== L-serine ammonia-lyase (SDSL) in Macaca fascicularis ==

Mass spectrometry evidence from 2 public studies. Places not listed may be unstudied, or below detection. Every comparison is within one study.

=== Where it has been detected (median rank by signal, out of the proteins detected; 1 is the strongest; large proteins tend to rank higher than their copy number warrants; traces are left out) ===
liver: #1800 of 4300 (1 study)
spinal cord: #2100 of 5200 (1 study)
cerebral cortex: #3600 of 5300 (1 study)